== Protein content of the zebrafish heart ventricle [1-209 of 5035] ==

Whole ventricles were dissected from adult zebrafish and pooled from ten fish per sample, then analysed by label-free mass spectrometry after peptide fractionation. The zebrafish heart has a single atrium and a single ventricle, and many cardiac genes are present as duplicated paralogs in this species.

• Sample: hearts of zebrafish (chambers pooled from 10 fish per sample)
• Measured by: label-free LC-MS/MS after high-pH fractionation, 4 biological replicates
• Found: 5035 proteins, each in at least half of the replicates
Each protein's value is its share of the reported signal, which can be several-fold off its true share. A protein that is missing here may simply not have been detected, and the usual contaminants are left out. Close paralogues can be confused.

symbol	protein_id	description	share (ppm)
vmhcl	ENSDARP00000073415	ventricular myosin heavy chain-like	85000
mb	Q6VN46	Myoglobin	45000
acta1b	ENSDARP00000058628	actin, alpha 1b, skeletal muscle	26000
atp5b	ENSDARP00000060309	ATP synthase, H+ transporting, mitochondrial F1 complex, beta polypeptide	25000
atp5a1	ENSDARP00000027947	ATP synthase, H+ transporting, mitochondrial F1 complex, alpha subunit 1, cardiac muscle	24000
slc25a5	ENSDARP00000096504	solute carrier family 25 alpha, member 5	15000
cmlc1	ENSDARP00000048394	cardiac myosin light chain-1	15000
gapdh	Q5XJ10	Glyceraldehyde-3-phosphate dehydrogenase	14000
myl7	ENSDARP00000040012	myosin, light polypeptide 7, regulatory	13000
mdh2	ENSDARP00000063661	malate dehydrogenase 2, NAD (mitochondrial)	13000
mybpc3	ENSDARP00000120798	myosin binding protein C, cardiac	12000
tpm4a	ENSDARP00000034733	tropomyosin 4a	12000
actn2b	ENSDARP00000115698	actinin, alpha 2	12000
aldoaa	ENSDARP00000018850	aldolase a, fructose-bisphosphate, a	11000
ttn.1	ENSDARP00000019957	titin b	11000
got2a	Q7SYK7	Aspartate aminotransferase, mitochondrial	10000
aco2	ENSDARP00000123883	aconitase 2, mitochondrial	9800
HBZ	ENSDARP00000100779	hemoglobin alpha adult-1	9600
idh2	ENSDARP00000027389	isocitrate dehydrogenase 2 (NADP+), mitochondrial	8200
eno3	ENSDARP00000120742	enolase 3, (beta, muscle)	7500
apoa1b	ENSDARP00000112199	apolipoprotein A-Ib	7000
acadvl	ENSDARP00000112163	acyl-Coenzyme A dehydrogenase, very long chain	7000
spna2	ENSDARP00000093027	spectrin alpha 2	7000
ldhba	Q9PVK4	L-lactate dehydrogenase B-A chain	6900
myh6	ENSDARP00000108536	myosin, heavy polypeptide 6, cardiac muscle, alpha	6400
atp5o	ENSDARP00000003389	ATP synthase, H+ transporting, mitochondrial F1 complex, O subunit	6400
ckmt2a	ENSDARP00000092223	creatine kinase, mitochondrial 2a (sarcomeric)	5800
ba1	Q90486	Hemoglobin subunit beta-1	5600
tnnt2a	ENSDARP00000124963	troponin T2a, cardiac	5000
ttn.2	ENSDARP00000099532	titin a	5000
nnt	ENSDARP00000032730	nicotinamide nucleotide transhydrogenase	4800
ENSDARG00000076821	ENSDARP00000081533	myomesin 1	4800
pgk1	ENSDARP00000070807	phosphoglycerate kinase 1	4800
fabp3	ENSDARP00000039143	fatty acid binding protein 3, muscle and heart	4700
acsl1b	ENSDARP00000109890	acyl-CoA synthetase long-chain family member 1b	4600
hadhaa	ENSDARP00000074186	hydroxyacyl-Coenzyme A dehydrogenase/3-ketoacyl-Coenzyme A thiolase/enoyl-Coenzyme A hydratase, alpha subunit a	4600
pygmb	ENSDARP00000111947	phosphorylase, glycogen (muscle) b	4400
pkma	ENSDARP00000110339	pyruvate kinase, muscle, a	4400
vdac2	ENSDARP00000014456	voltage-dependent anion channel 2	4300
HADHB	ENSDARP00000074190	hydroxyacyl-Coenzyme A dehydrogenase/3-ketoacyl-Coenzyme A thiolase/enoyl-Coenzyme A hydratase (trifunctional protein), beta subunit	4300
desma	ENSDARP00000075994	desmin a	4100
ckma	ENSDARP00000037871	creatine kinase, muscle a	4100
hk1	ENSDARP00000057637	hexokinase 1	4000
hadhab	ENSDARP00000070488	hydroxyacyl-Coenzyme A dehydrogenase/3-ketoacyl-Coenzyme A thiolase/enoyl-Coenzyme A hydratase, alpha subunit b	3900
tpi1b	ENSDARP00000060055	triosephosphate isomerase 1b	3800
atp2a2a	ENSDARP00000113858	ATPase, Ca++ transporting, cardiac muscle, slow twitch 2a	3800
atp5h	ENSDARP00000038799	ATP synthase, H+ transporting, mitochondrial F0 complex, subunit d	3700
tfa	ENSDARP00000025702	transferrin-a	3600
atp5f1	ENSDARP00000122284	ATP synthase, H+ transporting, mitochondrial F0 complex, subunit b, isoform 1	3500
acat1	ENSDARP00000067447	acetyl-Coenzyme A acetyltransferase 1 (acetoacetyl Coenzyme A thiolase)	3400
cs	ENSDARP00000094021	citrate synthase	3300
mdh1aa	ENSDARP00000023121	malate dehydrogenase 1Aa, NAD (soluble)	3300
apoa2	ENSDARP00000120304	apolipoprotein A-II	3300
immt	ENSDARP00000074570	inner membrane protein, mitochondrial (mitofilin)	3300
nme2b.1	ENSDARP00000101082	NME/NM23 nucleoside diphosphate kinase 2b, tandem duplicate 2	3300
uqcrc2b	ENSDARP00000005930	ubiquinol-cytochrome c reductase core protein IIb	3200
nnt2	ENSDARP00000114052		3200
eno1a	ENSDARP00000003738	enolase 1a, (alpha)	3100
ogdha	ENSDARP00000009474	oxoglutarate (alpha-ketoglutarate) dehydrogenase a (lipoamide)	3100
atp5c1	ENSDARP00000066929	ATP synthase, H+ transporting, mitochondrial F1 complex, gamma polypeptide 1	3100
ckbb	ENSDARP00000024900	creatine kinase, brain b	3000
vtg4	ENSDARP00000115012	vitellogenin 4	3000
etfa	ENSDARP00000064522	electron-transfer-flavoprotein, alpha polypeptide	2900
flnca	ENSDARP00000046217	filamin C, gamma a (actin binding protein 280)	2900
atp1a1a.2	ENSDARP00000075490	ATPase, Na+/K+ transporting, alpha 1a polypeptide, tandem duplicate 1	2900
ndufs1	ENSDARP00000028571	NADH dehydrogenase (ubiquinone) Fe-S protein 1	2900
cox4i1l	ENSDARP00000096468	Uncharacterized protein	2900
pdhb	ENSDARP00000002122	pyruvate dehydrogenase (lipoamide) beta	2800
dldh	ENSDARP00000017217	dihydrolipoamide dehydrogenase	2800
tnnc1a	ENSDARP00000025541	troponin C type 1a (slow)	2800
hspb1	ENSDARP00000060161	heat shock protein, alpha-crystallin-related, 1	2800
fh	ENSDARP00000097494	fumarate hydratase	2700
acaa2	ENSDARP00000056766	acetyl-CoA acyltransferase 2	2700
LOC567740	ENSDARP00000122502	Uncharacterized protein	2700
uqcrc1	ENSDARP00000108798	ubiquinol-cytochrome c reductase core protein I	2700
got2b	ENSDARP00000024560	glutamic-oxaloacetic transaminase 2b, mitochondrial (aspartate aminotransferase 2)	2700
cox5b2	ENSDARP00000105206	cytochrome c oxidase subunit Vb 2	2700
glud1b	ENSDARP00000091816	glutamate dehydrogenase 1b	2600
slc25a12	ENSDARP00000104823	solute carrier family 25 (mitochondrial carrier, Aralar), member 12	2600
got1	ENSDARP00000057089	glutamic-oxaloacetic transaminase 1, soluble	2500
cyc	Q6IQM2	Cytochrome c	2500
aifm1	ENSDARP00000120028	apoptosis-inducing factor, mitochondrion-associated 1	2500
sptb	ENSDARP00000113965	spectrin, beta, erythrocytic	2500
hadh	ENSDARP00000050602	hydroxyacyl-Coenzyme A dehydrogenase	2500
ldha	ENSDARP00000059885	lactate dehydrogenase A4	2400
aldh6a1	ENSDARP00000070002	aldehyde dehydrogenase 6 family, member A1	2400
actba	Q7ZVI7	Actin, cytoplasmic 1	2400
hspd1	ENSDARP00000073057	heat shock 60kD protein 1 (chaperonin)	2300
etfb	ENSDARP00000017410	electron-transfer-flavoprotein, beta polypeptide	2300
eef1a	Q92005	Elongation factor 1-alpha	2300
zgc:101560	ENSDARP00000106887		2200
ckmt2b	ENSDARP00000058402	creatine kinase, mitochondrial 2b (sarcomeric)	2100
hspa8	ENSDARP00000090766	heat shock protein 8	2100
apoa1a	O42363	Apolipoprotein A-Ia	2100
pcca	ENSDARP00000117212	propionyl-Coenzyme A carboxylase, alpha polypeptide	2100
pdha1a	ENSDARP00000024338	pyruvate dehydrogenase (lipoamide) alpha 1a	2100
gpia	ENSDARP00000009909	glucose phosphate isomerase a	2000
ECI2	ENSDARP00000126346	enoyl-CoA delta isomerase 2	2000
aldoab	ENSDARP00000042199	aldolase a, fructose-bisphosphate, b	2000
dlat	ENSDARP00000023098	dihydrolipoamide S-acetyltransferase (E2 component of pyruvate dehydrogenase complex)	2000
aldh2.2	ENSDARP00000088020	aldehyde dehydrogenase 2, tandem duplicate 2	1900
cox5ab	ENSDARP00000027159	cytochrome c oxidase subunit Vab	1900
srl	ENSDARP00000110546	sarcalumenin	1900
gpib	ENSDARP00000014578	glucose phosphate isomerase b	1800
pgam2	ENSDARP00000074719	phosphoglycerate mutase 2 (muscle)	1800
ak1	ENSDARP00000013777	adenylate kinase 1	1800
sucla2	ENSDARP00000021652	succinate-CoA ligase, ADP-forming, beta subunit	1800
krt8	Q6NWF6	Keratin, type II cytoskeletal 8	1700
uqcrc2a	ENSDARP00000015132	ubiquinol-cytochrome c reductase core protein IIa	1700
hspa9	ENSDARP00000003744	heat shock protein 9	1600
vtg1	ENSDARP00000050237	vitellogenin 1	1600
apobb.1	ENSDARP00000119179	apolipoprotein Bb	1600
vdac3	ENSDARP00000121437	voltage-dependent anion channel 3	1600
cyc1	ENSDARP00000055503	cytochrome c-1	1600
aldocb	Q8JH70	Fructose-bisphosphate aldolase C-B	1600
atp5l	ENSDARP00000007716	ATP synthase, H+ transporting, mitochondrial F0 complex, subunit g	1600
sdha	Q7ZVF3	Succinate dehydrogenase [ubiquinone] flavoprotein subunit, mitochondrial	1500
msna	Q66I42	Moesin a	1500
eci1	ENSDARP00000002223	enoyl-CoA delta isomerase 1	1500
pccb	ENSDARP00000090113	propionyl Coenzyme A carboxylase, beta polypeptide	1500
cpt1ab	ENSDARP00000126355	carnitine palmitoyltransferase 1A (liver)	1500
CR354435.5	ENSDARP00000126712		1500
myom2a	ENSDARP00000081539	Uncharacterized protein	1500
myh7bb	ENSDARP00000114580	myosin, heavy chain 7B, cardiac muscle, beta b	1500
hsdl2	Q6P5L8	Hydroxysteroid dehydrogenase-like protein 2	1500
fb78f10	ENSDARP00000099928	ubiquinol-cytochrome c reductase, Rieske iron-sulfur polypeptide 1	1500
vtg2	ENSDARP00000061164	vitellogenin 2	1500
slc25a11	ENSDARP00000051848	solute carrier family 25 (mitochondrial carrier	1500
zgc:103587	ENSDARP00000103634	fatty acid binding protein 11a	1500
acadm	ENSDARP00000117024	acyl-Coenzyme A dehydrogenase, C-4 to C-12 straight chain	1500
hsd17b10	ENSDARP00000017597	hydroxysteroid (17-beta) dehydrogenase 10	1400
cox6c	ENSDARP00000056318	cytochrome c oxidase subunit VIc	1400
ahnak	ENSDARP00000082917	AHNAK nucleoprotein	1400
gstk1	ENSDARP00000035103	glutathione S-transferase kappa 1	1400
cpt2	Q5U3U3	Carnitine O-palmitoyltransferase 2, mitochondrial	1400
hpx	Q6PHG2	Hemopexin	1400
cox5aa	ENSDARP00000123538	cytochrome c oxidase subunit Vaa	1400
pgm1	ENSDARP00000006510	phosphoglucomutase 1	1300
ldb3b	ENSDARP00000040041	LIM domain binding 3b	1300
uqcrb	ENSDARP00000126028	ubiquinol-cytochrome c reductase binding protein	1300
bcat2	ENSDARP00000071587	branched chain aminotransferase 2, mitochondrial	1300
hbaa2	ENSDARP00000092484		1300
cox6b1	ENSDARP00000066505	cytochrome c oxidase subunit VIb polypeptide 1	1300
tubb4b	ENSDARP00000041278	tubulin, beta 4B class IVb	1300
etfdh	ENSDARP00000056711	electron-transferring-flavoprotein dehydrogenase	1300
sod2	ENSDARP00000062555	superoxide dismutase 2, mitochondrial	1300
slc8a1a	ENSDARP00000046799	solute carrier family 8 (sodium/calcium exchanger), member 1a	1300
ivd	ENSDARP00000112435	isovaleryl Coenzyme A dehydrogenase	1300
ywhae1	ENSDARP00000032575	tyrosine 3-monooxygenase/tryptophan 5-monooxygenase activation protein, epsilon polypeptide 1	1300
pfkpa	ENSDARP00000029635	phosphofructokinase, platelet a	1200
sorbs2a	ENSDARP00000115224	sorbin and SH3 domain containing 2a	1200
tufm	ENSDARP00000060204	Tu translation elongation factor, mitochondrial	1200
ndufa9a	ENSDARP00000007735	NADH dehydrogenase (ubiquinone) 1 alpha subcomplex, 9	1200
eef2b	ENSDARP00000024752	eukaryotic translation elongation factor 2b	1200
ywhaba	Q5PRD0	14-3-3 protein beta/alpha-A	1200
gstr	ENSDARP00000062517		1200
dlst	ENSDARP00000006973	dihydrolipoamide S-succinyltransferase	1200
atp5ib	ENSDARP00000090664	ATP synthase, H+ transporting, mitochondrial F0 complex, subunit e, duplicate b	1100
prdx3	ENSDARP00000041699	peroxiredoxin 3	1100
aldh4a1	ENSDARP00000055709	aldehyde dehydrogenase 4 family, member A1	1100
atp5if1b	Q1LYB6	ATPase inhibitor B, mitochondrial	1100
hsp90a.1	Q90474	Heat shock protein HSP 90-alpha 1	1100
acads	ENSDARP00000014757	acyl-Coenzyme A dehydrogenase, C-2 to C-3 short chain	1100
ppiab	ENSDARP00000061957	peptidylprolyl isomerase Ab (cyclophilin A)	1100
ndufs2	ENSDARP00000098175	NADH dehydrogenase (ubiquinone) Fe-S protein 2	1100
phb2a	ENSDARP00000042055	prohibitin 2a	1100
pdlim5b	ENSDARP00000035494	PDZ and LIM domain 5b	1100
pfkmb	ENSDARP00000110274	phosphofructokinase, muscle b	1100
acad9	ENSDARP00000077445	acyl-CoA dehydrogenase family, member 9	1000
ndufa10	ENSDARP00000004708	NADH dehydrogenase (ubiquinone) 1 alpha subcomplex, 10	1000
tnni1b	ENSDARP00000124278	troponin I, skeletal, slow b	1000
slc25a3b	ENSDARP00000033622	solute carrier family 25 (mitochondrial carrier	1000
me2	ENSDARP00000109682	malic enzyme 2, NAD(+)-dependent, mitochondrial	1000
ndufs3	ENSDARP00000013902	NADH dehydrogenase (ubiquinone) Fe-S protein 3, (NADH-coenzyme Q reductase)	1000
mccc2	ENSDARP00000023819	methylcrotonoyl-Coenzyme A carboxylase 2 (beta)	1000
ndufa4	Q6PBH5	Cytochrome c oxidase subunit NDUFA4	1000
tuba1b	ENSDARP00000105094	tubulin, alpha 1b	1000
echs1	ENSDARP00000001565	enoyl Coenzyme A hydratase, short chain, 1, mitochondrial	1000
hspe1	ENSDARP00000118521	heat shock 10 protein 1 (chaperonin 10)	1000
ndufa8	ENSDARP00000075289	NADH dehydrogenase (ubiquinone) 1 alpha subcomplex, 8	990
hibadhb	ENSDARP00000003030	3-hydroxyisobutyrate dehydrogenase b	990
atp5j	ENSDARP00000005644	ATP synthase, H+ transporting, mitochondrial F0 complex, subunit F6	990
plecb	ENSDARP00000112940	plectin b	980
gstm.1	ENSDARP00000049792	glutathione S-transferase M	960
ctnna1	ENSDARP00000052440	catenin (cadherin-associated protein), alpha 1	950
tln1	ENSDARP00000072597	talin 1	930
me3	ENSDARP00000006882	malic enzyme 3, NADP(+)-dependent, mitochondrial	920
anxa2a	ENSDARP00000011243	annexin A2a	910
decr1	ENSDARP00000120922	2,4-dienoyl CoA reductase 1, mitochondrial	910
HIST4H4	ENSDARP00000129044		910
ldb3a	ENSDARP00000115285	LIM-domain binding factor 3a	900
mccc1	ENSDARP00000070658	methylcrotonoyl-Coenzyme A carboxylase 1 (alpha)	900
idh3a	ENSDARP00000094415	isocitrate dehydrogenase 3 (NAD+) alpha	880
atp1a3b	ENSDARP00000108289	ATPase, Na+/K+ transporting, alpha 3b polypeptide	850
phb	ENSDARP00000074525	prohibitin	850
suclg1	ENSDARP00000069096	succinate-CoA ligase, GDP-forming, alpha subunit	850
myoz2b	ENSDARP00000120440	myozenin 2b	840
csrp3	ENSDARP00000053403	cysteine and glycine-rich protein 3 (cardiac LIM protein)	840
auh	ENSDARP00000063092	AU RNA binding protein/enoyl-Coenzyme A hydratase	830
ank3a	ENSDARP00000082539	ankyrin 3a	830
ndufv1	ENSDARP00000052929	NADH dehydrogenase (ubiquinone) flavoprotein 1	830
ndufa5	ENSDARP00000094070	NADH dehydrogenase (ubiquinone) 1 alpha subcomplex, 5	830
anxa6	ENSDARP00000096118	annexin A6	820
sdhb	A5PL98	Succinate dehydrogenase [ubiquinone] iron-sulfur subunit, mitochondrial	820
ampd3b	ENSDARP00000048721	adenosine monophosphate deaminase 3b	810
rps27a	ENSDARP00000128775	ribosomal protein S27a	800
dbt	ENSDARP00000058661	dihydrolipoamide branched chain transacylase E2	800
c3a.1	ENSDARP00000052687	complement component c3a	800
tmsb4x	ENSDARP00000095248	thymosin, beta 4 x	790

Ventricular myosin heavy chain-like (vmhcl) and myoglobin lead the list. They are followed by mitochondrial ATP synthase, the cardiac light chains cmlc1 and myl7, and sarcomeric proteins including titin and alpha-actinin 2. Hemoglobin, apolipoprotein A-I and transferrin come from blood in the chamber.